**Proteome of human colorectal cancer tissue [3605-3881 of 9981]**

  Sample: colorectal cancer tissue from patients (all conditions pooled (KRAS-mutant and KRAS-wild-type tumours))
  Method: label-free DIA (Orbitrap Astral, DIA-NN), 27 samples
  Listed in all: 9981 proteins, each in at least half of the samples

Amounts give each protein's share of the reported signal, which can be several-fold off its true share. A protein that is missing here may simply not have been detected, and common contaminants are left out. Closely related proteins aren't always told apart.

  RBMS2 | 26 ppm
  FRYL | 26 ppm
  SUPT4H1 | 26 ppm
  RNF20 | 26 ppm
  PSME3IP1 | 26 ppm
  SCAMP2 | 26 ppm
  FUT8 | 26 ppm
  ARAF | 26 ppm
  CCDC93 | 26 ppm
  RRP1 | 26 ppm
  UBE2R2 | 26 ppm
  ALCAM | 26 ppm
  PUS7 | 26 ppm
  SEPTIN5 | 26 ppm
  CPSF1 | 26 ppm
  PAPOLA | 26 ppm
  ACSM3 | 26 ppm
  LUZP1 | 26 ppm
  KIF1B | 26 ppm
  COQ7 | 26 ppm
  USP47 | 26 ppm
  SRPK1 | 26 ppm
  ASPSCR1 | 26 ppm
  MTHFR | 26 ppm
  PRKG1 | 26 ppm
  RABGAP1 | 26 ppm
  P2RX4 | 26 ppm
  ITGB5 | 26 ppm
  MRPL21 | 26 ppm
  OXSM | 26 ppm
  ANK1 | 26 ppm
  SELENOH | 26 ppm
  CD36 | 26 ppm
  PLCG2 | 26 ppm
  OPLAH | 26 ppm
  DMD | 26 ppm
  CCDC12 | 26 ppm
  XPO4 | 26 ppm
  HDDC3 | 26 ppm
  GRIPAP1 | 26 ppm
  ISCU | 26 ppm
  PC | 26 ppm
  KIF2A | 26 ppm
  LOXL2 | 26 ppm
  SNAPIN | 26 ppm
  ARL2 | 26 ppm
  VPS11 | 26 ppm
  SLC30A1 | 26 ppm
  MGAT2 | 26 ppm
  UBE2E3 | 26 ppm
  NUDT9 | 26 ppm
  GTF2IRD1 | 26 ppm
  RNF169 | 26 ppm
  NECTIN2 | 26 ppm
  TRIM2 | 26 ppm
  NPEPL1 | 26 ppm
  SGSH | 26 ppm
  YARS2 | 26 ppm
  SCAMP3 | 26 ppm
  PADI4 | 26 ppm
  TMEM63A | 26 ppm
  RFC5 | 25 ppm
  CORO2A | 25 ppm
  TAMM41 | 25 ppm
  NOX1 | 25 ppm
  PLEKHF2 | 25 ppm
  EXOC3 | 25 ppm
  TMEM87B | 25 ppm
  AIDA | 25 ppm
  VSNL1 | 25 ppm
  GNPDA2 | 25 ppm
  CDK11B | 25 ppm
  GCC1 | 25 ppm
  DAB2 | 25 ppm
  PPM1B | 25 ppm
  AARS2 | 25 ppm
  ARSA | 25 ppm
  ATPAF1 | 25 ppm
  TJP3 | 25 ppm
  USP39 | 25 ppm
  WDR33 | 25 ppm
  NDUFAF4 | 25 ppm
  CA4 | 25 ppm
  SPTB | 25 ppm
  BLOC1S2 | 25 ppm
  PWP1 | 25 ppm
  STAB1 | 25 ppm
  DOCK2 | 25 ppm
  CUL4B | 25 ppm
  ITPK1 | 25 ppm
  HLA-DQB1 | 25 ppm
  SYMPK | 25 ppm
  EXOC7 | 25 ppm
  ZZEF1 | 25 ppm
  SWAP70 | 25 ppm
  CAAP1 | 25 ppm
  RNF40 | 25 ppm
  VPS35L | 25 ppm
  WASHC5 | 25 ppm
  SMARCA4 | 25 ppm
  OSBPL8 | 25 ppm
  TRIOBP | 25 ppm
  AMACR | 25 ppm
  ITPR2 | 25 ppm
  LRRFIP2 | 25 ppm
  CPD | 25 ppm
  STAG2 | 25 ppm
  GOPC | 25 ppm
  SMARCE1 | 25 ppm
  INPP5D | 25 ppm
  IDO1 | 25 ppm
  TRIM38 | 25 ppm
  PEX11B | 25 ppm
  CAMSAP3 | 25 ppm
  PARN | 25 ppm
  STAM2 | 25 ppm
  CHAMP1 | 25 ppm
  UBE4B | 25 ppm
  HEATR5B | 25 ppm
  CYP27A1 | 25 ppm
  GOLGA4 | 25 ppm
  MRPL49 | 25 ppm
  LRCH1 | 25 ppm
  FDX1 | 25 ppm
  ASMTL | 25 ppm
  EMG1 | 25 ppm
  OS9 | 25 ppm
  TIMP3 | 25 ppm
  CCDC50 | 25 ppm
  MAP1B | 25 ppm
  LPCAT3 | 25 ppm
  FMR1 | 25 ppm
  PAK4 | 25 ppm
  IFT25 | 25 ppm
  TOM1L2 | 25 ppm
  EXOC8 | 25 ppm
  TSPAN15 | 25 ppm
  LBP | 25 ppm
  TBL3 | 25 ppm
  RAB4B | 25 ppm
  COG3 | 25 ppm
  CFAP20 | 25 ppm
  SCAMP1 | 25 ppm
  BRIX1 | 25 ppm
  CARD19 | 25 ppm
  NUP160 | 25 ppm
  CCDC90B | 25 ppm
  MVB12A | 25 ppm
  CCDC25 | 25 ppm
  ENDOG | 24 ppm
  BNC2 | 24 ppm
  SPTA1 | 24 ppm
  C8orf33 | 24 ppm
  OGT | 24 ppm
  PGM2L1 | 24 ppm
  SAP30BP | 24 ppm
  PDK3 | 24 ppm
  WDR45B | 24 ppm
  FIP1L1 | 24 ppm
  SLC67A1 | 24 ppm
  TBCC | 24 ppm
  EXOSC10 | 24 ppm
  SYTL1 | 24 ppm
  CYP2S1 | 24 ppm
  GAL3ST2 | 24 ppm
  CERS6 | 24 ppm
  RAI14 | 24 ppm
  ATP11B | 24 ppm
  ARHGEF16 | 24 ppm
  OCRL | 24 ppm
  GOSR2 | 24 ppm
  EFNB1 | 24 ppm
  NUP58 | 24 ppm
  TTC7B | 24 ppm
  IRF2BP1 | 24 ppm
  MEAF6 | 24 ppm
  GK | 24 ppm
  PNPLA8 | 24 ppm
  IKBKB | 24 ppm
  COG4 | 24 ppm
  MEPCE | 24 ppm
  KIAA2013 | 24 ppm
  UCK2 | 24 ppm
  GTPBP1 | 24 ppm
  UTP11 | 24 ppm
  MT-ND5 | 24 ppm
  CELF2 | 24 ppm
  ZNF326 | 24 ppm
  KRR1 | 24 ppm
  TMEM68 | 24 ppm
  PHLDB1 | 24 ppm
  AP1G2 | 24 ppm
  KDM5C | 24 ppm
  SFXN2 | 24 ppm
  PI4KA | 24 ppm
  CD2BP2 | 24 ppm
  EIF4EBP1 | 24 ppm
  PTGR3 | 24 ppm
  STUB1 | 24 ppm
  CNOT10 | 24 ppm
  LRCH4 | 24 ppm
  SLC44A2 | 24 ppm
  DLG3 | 24 ppm
  TACC1 | 24 ppm
  ASB6 | 24 ppm
  ABI3BP | 24 ppm
  PPP4R1 | 24 ppm
  NIBAN1 | 24 ppm
  CASP10 | 24 ppm
  EBP | 24 ppm
  RHOT1 | 24 ppm
  FCHO2 | 24 ppm
  TXNDC9 | 24 ppm
  KLC2 | 24 ppm
  AP5S1 | 24 ppm
  ATP2C1 | 24 ppm
  MRPL3 | 24 ppm
  PCK1 | 24 ppm
  IGSF8 | 24 ppm
  CCDC180 | 24 ppm
  FHL3 | 24 ppm
  PARP14 | 24 ppm
  MMP14 | 24 ppm
  WRNIP1 | 24 ppm
  FAM98A | 24 ppm
  SYNE1 | 24 ppm
  UQCC3 | 24 ppm
  NCOR2 | 24 ppm
  OLFML1 | 24 ppm
  NCF4 | 24 ppm
  LIPA | 24 ppm
  DENND2B | 24 ppm
  HAT1 | 24 ppm
  MRPS7 | 24 ppm
  NOP9 | 24 ppm
  CLIP2 | 24 ppm
  EHBP1L1 | 24 ppm
  CHRNE | 24 ppm
  DAPK3 | 24 ppm
  DDX19B | 24 ppm
  MBIP | 24 ppm
  PCBD2 | 24 ppm
  SURF1 | 23 ppm
  ITIH3 | 23 ppm
  MX2 | 23 ppm
  LSM1 | 23 ppm
  TMEM230 | 23 ppm
  LEFTY1 | 23 ppm
  ZC3H18 | 23 ppm
  MATN2 | 23 ppm
  TP53BP1 | 23 ppm
  MINPP1 | 23 ppm
  BOP1 | 23 ppm
  WIPI2 | 23 ppm
  STAP2 | 23 ppm
  PIH1D1 | 23 ppm
  XIRP1 | 23 ppm
  COMMD5 | 23 ppm
  ATL2 | 23 ppm
  KDM3B | 23 ppm
  KYAT3 | 23 ppm
  XPO5 | 23 ppm
  SNTB1 | 23 ppm
  PDCL3 | 23 ppm
  NXF1 | 23 ppm
  GPX7 | 23 ppm
  MARK2 | 23 ppm
  VTI1B | 23 ppm
  PRKD2 | 23 ppm
  YIPF6 | 23 ppm
  MRPS12 | 23 ppm
  SZRD1 | 23 ppm
  CGREF1 | 23 ppm
  CHCHD6 | 23 ppm
  TOR1B | 23 ppm
  RPTOR | 23 ppm
  ARHGAP18 | 23 ppm